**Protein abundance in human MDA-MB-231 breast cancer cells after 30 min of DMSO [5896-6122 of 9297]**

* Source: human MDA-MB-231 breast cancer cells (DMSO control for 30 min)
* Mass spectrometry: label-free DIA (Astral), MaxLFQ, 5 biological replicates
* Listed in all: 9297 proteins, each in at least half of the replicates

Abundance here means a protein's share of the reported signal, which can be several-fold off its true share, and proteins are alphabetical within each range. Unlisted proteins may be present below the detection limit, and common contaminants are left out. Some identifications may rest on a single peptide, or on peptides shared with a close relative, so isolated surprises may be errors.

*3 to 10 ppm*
* ATP-binding cassette sub-family D member 1 (ABCD1)
* Disintegrin and metalloproteinase domain-containing protein 19 (ADAM19)
* Protein argonaute-3 (AGO3)
* Adenosylhomocysteinase 3 (AHCYL2)
* A-kinase anchor protein 12 (AKAP12)
* Dol-P-Man:Man(7)GlcNAc(2)-PP-Dol alpha-1,6-mannosyltransferase (ALG12)
* Alpha-ketoglutarate-dependent dioxygenase alkB homolog 7, mitochondrial (ALKBH7)
* Alkaline phosphatase, placental type (ALPP)
* AMP deaminase 3 (AMPD3)
* Ankyrin-1 (ANK1)
* Ankyrin repeat domain-containing protein 26 (ANKRD26)
* DNA dC->dU-editing enzyme APOBEC-3F (APOBEC3F)
* Rho GTPase-activating protein 23 (ARHGAP23)
* Rho guanine nucleotide exchange factor 11 (ARHGEF11)
* AT-rich interactive domain-containing protein 4B (ARID4B)
* ADP-ribosylation factor-like protein 8A (ARL8A)
* Beta-arrestin-2 (ARRB2)
* Phospholipid-transporting ATPase IG (ATP11C)
* V-type proton ATPase 116 kDa subunit a 4 (ATP6V0A4)
* Copper-transporting ATPase 1 (ATP7A)
* Cell death regulator Aven (AVEN)
* Late secretory pathway protein AVL9 homolog (AVL9)
* Bromodomain adjacent to zinc finger domain protein 2A (BAZ2A)
* Bcl-2-like protein 12 (BCL2L12)
* Bridge-like lipid transfer protein family member 3A (BLTP3A)
* BRCA1-associated protein (BRAP)
* Bromodomain-containing protein 7 (BRD7)
* Fanconi anemia group J protein (BRIP1)
* Uncharacterized protein C1orf198 (C1orf198)
* Uncharacterized protein C6orf132 (C6orf132)
* Calcium/calmodulin-dependent protein kinase kinase 2 (CAMKK2)
* Cytosolic arginine sensor for mTORC1 subunit 2 (CASTOR2)
* G1/S-specific cyclin-D1 (CCND1)
* Cyclin-T2 (CCNT2)
* Cdc42 effector protein 4 (CDC42EP4)
* Cell division control protein 45 homolog (CDC45)
* Cell division cycle-associated 7-like protein (CDCA7L)
* Cadherin-4 (CDH4)
* Cerebellar degeneration-related protein 2 (CDR2)
* CUGBP Elav-like family member 2 (CELF2)
* Chromodomain-helicase-DNA-binding protein 3 (CHD3)
* Cysteine-rich hydrophobic domain-containing protein 2 (CHIC2)
* Polyribonucleotide 5'-hydroxyl-kinase Clp1 (CLP1)
* Claspin (CLSPN)
* CCR4-NOT transcription complex subunit 4 (CNOT4)
* Contactin-associated protein 1 (CNTNAP1)
* Collagen alpha-2(IV) chain (COL4A2)
* Collagen alpha-1(VII) chain (COL7A1)
* Coordinator of PRMT5 and differentiation stimulator (COPRS)
* Cytochrome c oxidase assembly protein COX11, mitochondrial (COX11)
* Cytochrome c oxidase assembly protein COX18, mitochondrial (COX18)
* Cytoplasmic polyadenylation element-binding protein 2 (CPEB2)
* Copine-2 (CPNE2)
* CUE domain-containing protein 2 (CUEDC2)
* DDB1- and CUL4-associated factor 11 (DCAF11)
* Probable ATP-dependent RNA helicase DDX60-like (DDX60L)
* Peroxisomal 2,4-dienoyl-CoA reductase [(3E)-enoyl-CoA-producing] (DECR2)
* DNA fragmentation factor subunit beta (DFFB)
* Protein kintoun (DNAAF2)
* DnaJ homolog subfamily B member 14 (DNAJB14)
* EF-hand calcium-binding domain-containing protein 14 (EFCAB14)
* Protein EFR3 homolog A (EFR3A)
* DNA excision repair protein ERCC-5 (ERCC5)
* DNA excision repair protein ERCC-6 (ERCC6)
* Protein FAM98C (FAM98C)
* F-box only protein 11 (FBXO11)
* Tyrosine-protein kinase Fer (FER)
* Acyl-coenzyme A diphosphatase FITM2 (FITM2)
* Polypeptide N-acetylgalactosaminyltransferase 4 (GALNT4)
* GATA zinc finger domain-containing protein 1 (GATAD1)
* mRNA export factor GLE1 (GLE1)
* G patch domain-containing protein 11 (GPATCH11)
* Protein Aster-C (GRAMD1C)
* General transcription factor 3C polypeptide 6 (GTF3C6)
* PTB domain-containing engulfment adapter protein 1 (GULP1)
* HAUS augmin-like complex subunit 4 (HAUS4)
* Histone deacetylase 7 (HDAC7)
* Histone deacetylase 8 (HDAC8)
* Holliday junction recognition protein (HJURP)
* Protein Hook homolog 2 (HOOK2)
* Interferon gamma receptor 1 (IFNGR1)
* Intraflagellar transport protein 56 (IFT56)
* Protein ILRUN (ILRUN)
* Inhibitor of growth protein 2 (ING2)
* Type II inositol 1,4,5-trisphosphate 5-phosphatase (INPP5B)
* Integrator complex subunit 11 (INTS11)
* Integrator complex subunit 8 (INTS8)
* Importin-13 (IPO13)
* Katanin p80 WD40 repeat-containing subunit B1 (KATNB1)
* BTB/POZ domain-containing adapter for CUL3-mediated RhoA degradation protein 3 (KCTD10)
* BTB/POZ domain-containing protein KCTD20 (KCTD20)
* Lysine-specific demethylase 3A (KDM3A)
* Putative monooxygenase p33MONOX (KIAA1191)
* Kelch domain-containing protein 3 (KLHDC3)
* Kelch-like protein 11 (KLHL11)
* Kelch-like protein 4 (KLHL4)
* Histone-lysine N-methyltransferase 2A (KMT2A)
* Kynureninase (KYNU)
* Leukocyte receptor cluster member 8 (LENG8)
* LIM and senescent cell antigen-like-containing domain protein 2 (LIMS2)
* G-protein coupled receptor-associated protein LMBRD2 (LMBRD2)
* Leucine-rich repeat and calponin homology domain-containing protein 1 (LRCH1)
* Leucine-rich repeat-containing protein 41 (LRRC41)
* Mastermind-like protein 1 (MAML1)
* Dual specificity mitogen-activated protein kinase kinase 7 (MAP2K7)
* Mitogen-activated protein kinase kinase kinase kinase 2 (MAP4K2)
* Induced myeloid leukemia cell differentiation protein Mcl-1 (MCL1)
* Multiple epidermal growth factor-like domains protein 9 (MEGF9)
* Major facilitator superfamily domain-containing protein 6 (MFSD6)
* MAX gene-associated protein (MGA)
* E3 ubiquitin-protein ligase MIB2 (MIB2)
* E3 ubiquitin-protein ligase makorin-1 (MKRN1)
* Meiotic nuclear division protein 1 homolog (MND1)
* Large ribosomal subunit protein bL21m (MRPL21)
* Magnesium transporter MRS2 homolog, mitochondrial (MRS2)
* 5-formyltetrahydrofolate cyclo-ligase (MTHFS)
* Methenyltetrahydrofolate synthase domain-containing protein (MTHFSD)
* Neurobeachin-like protein 2 (NBEAL2)
* Condensin-2 complex subunit H2 (NCAPH2)
* NADPH-dependent diflavin oxidoreductase 1 (NDOR1)
* Arginine-hydroxylase NDUFAF5, mitochondrial (NDUFAF5)
* Nectin-3 (NECTIN3)
* NF-kappa-B inhibitor alpha (NFKBIA)
* Transcriptional repressor NF-X1 (NFX1)
* NF-kappa-B inhibitor-interacting Ras-like protein 2 (NKIRAS2)
* Neurogenic locus notch homolog protein 1 (NOTCH1)
* Nuclear receptor subfamily 2 group C member 2 (NR2C2)
* Mitochondrial coenzyme A diphosphatase NUDT8 (NUDT8)
* 5-oxoprolinase (OPLAH)
* Oxysterol-binding protein-related protein 1 (OSBPL1A)
* Oxysterol-binding protein-related protein 2 (OSBPL2)
* tRNA N6-adenosine threonylcarbamoyltransferase, mitochondrial (OSGEPL1)
* Inactive ubiquitin thioesterase OTULINL (OTULINL)
* ATPase PAAT (PAAT)
* PAX-interacting protein 1 (PAXIP1)
* Propionyl-CoA carboxylase alpha chain, mitochondrial (PCCA)
* PDZ domain-containing protein 8 (PDZD8)
* p53 apoptosis effector related to PMP-22 (PERP)
* Peroxisomal ATPase PEX6 (PEX6)
* Phosphatase and actin regulator 4 (PHACTR4)
* Phagosome assembly factor 1 (PHAF1)
* Polyhomeotic-like protein 3 (PHC3)
* PHD finger protein 23 (PHF23)
* Pleckstrin homology domain-containing family A member 7 (PLEKHA7)
* Pleckstrin homology domain-containing family B member 2 (PLEKHB2)
* Pleckstrin homology domain-containing family F member 1 (PLEKHF1)
* Putative postmeiotic segregation increased 2-like protein 11 (PMS2P11)
* Paraneoplastic antigen Ma2 (PNMA2)
* DNA-directed RNA polymerase I subunit RPA43 (POLR1F)
* DNA-directed RNA polymerase III subunit RPC2 (POLR3B)
* DNA-directed RNA polymerase III subunit RPC4 (POLR3D)
* Phosphopantothenoylcysteine decarboxylase (PPCDC)
* Serine/threonine-protein phosphatase 2A 55 kDa regulatory subunit B delta isoform (PPP2R2D)
* PRKR-interacting protein 1 (PRKRIP1)
* Protein arginine N-methyltransferase 9 (PRMT9)
* Proline-rich protein 5-like (PRR5L)
* Protein-tyrosine kinase 2-beta (PTK2B)
* Pseudouridylate synthase PUS7L (PUS7L)
* Peroxidasin homolog (PXDN)
* Protein preY, mitochondrial (PYURF)
* Ras-related protein Rab-27B (RAB27B)
* Ran-binding protein 6 (RANBP6)
* RB1-inducible coiled-coil protein 1 (RB1CC1)
* Ribokinase (RBKS)
* Retinoblastoma-like protein 1 (RBL1)
* Retinoblastoma-like protein 2 (RBL2)
* Calcipressin-1 (RCAN1)
* CAAX prenyl protease 2 (RCE1)
* Transcription factor RelB (RELB)
* MHC class II regulatory factor RFX1 (RFX1)
* RAD50-interacting protein 1 (RINT1)
* RecQ-mediated genome instability protein 1 (RMI1)
* E3 ubiquitin-protein ligase RNF169 (RNF169)
* E3 ubiquitin-protein ligase RNF220 (RNF220)
* Putative RNA polymerase II subunit B1 CTD phosphatase RPAP2 (RPAP2)
* Ribosomal protein S6 kinase beta-2 (RPS6KB2)
* Lysine-specific demethylase RSBN1L (RSBN1L)
* Selenoprotein F (SELENOF)
* Phosphatidylcholine:ceramide cholinephosphotransferase 2 (SGMS2)
* SH3 and PX domain-containing protein 2B (SH3PXD2B)
* Protein Shroom3 (SHROOM3)
* Serine/threonine-protein kinase SIK3 (SIK3)
* NAD-dependent protein deacetylase sirtuin-3, mitochondrial (SIRT3)
* Solute carrier family 2, facilitated glucose transporter member 6 (SLC2A6)
* Sodium/myo-inositol cotransporter (SLC5A3)
* Smad nuclear-interacting protein 1 (SNIP1)
* Beta-1-syntrophin (SNTB1)
* Ankyrin repeat domain-containing protein SOWAHC (SOWAHC)
* Signal peptide peptidase-like 2B (SPPL2B)
* Protein phosphatase Slingshot homolog 2 (SSH2)
* Syntaxin-2 (STX2)
* Rho GTPase-activating protein SYDE1 (SYDE1)
* Synaptojanin-1 (SYNJ1)
* RISC-loading complex subunit TARBP2 (TARBP2)
* Transcription elongation factor A protein-like 1 (TCEAL1)
* Tyrosyl-DNA phosphodiesterase 2 (TDP2)
* Tudor domain-containing protein 3 (TDRD3)
* Transcriptional enhancer factor TEF-1 (TEAD1)
* 52 kDa repressor of the inhibitor of the protein kinase (THAP12)
* Transmembrane and coiled-coil domain-containing protein 4 (TMCO4)
* Transmembrane protein 128 (TMEM128)
* Transmembrane protein 248 (TMEM248)
* Membralin (TMEM259)
* Mechanosensitive cation channel TMEM63A (TMEM63A)
* Proton-transporting V-type ATPase complex assembly regulator TMEM9 (TMEM9)
* Trafficking protein particle complex subunit 2-like protein (TRAPPC2L)
* Zinc finger protein RFP (TRIM27)
* Tripartite motif-containing protein 3 (TRIM3)
* E3 ubiquitin-protein ligase TRIM34 (TRIM34)
* Triple QxxK/R motif-containing protein (TRIQK)
* tRNA-splicing endonuclease subunit Sen54 (TSEN54)
* Tetraspanin-15 (TSPAN15)
* Testis-specific Y-encoded-like protein 1 (TSPYL1)
* Ubiquitin-conjugating enzyme E2 E1 (UBE2E1)
* Ubiquitin domain-containing protein 2 (UBTD2)
* UV radiation resistance-associated gene protein (UVRAG)
* WD repeat domain phosphoinositide-interacting protein 3 (WDR45B)
* WD repeat, SAM and U-box domain-containing protein 1 (WDSUB1)
* DNA repair protein complementing XP-A cells (XPA)
* Zinc finger C2HC domain-containing protein 1A (ZC2HC1A)
* Zinc finger CCHC-type and RNA-binding motif-containing protein 1 (ZCRB1)
* Zinc finger protein 280C (ZNF280C)
* E3 ubiquitin-protein ligase ZNF598 (ZNF598)
* Zinc finger protein 644 (ZNF644)
* Zinc finger protein 687 (ZNF687)
* Zinc finger protein 703 (ZNF703)
* Zinc finger protein 787 (ZNF787)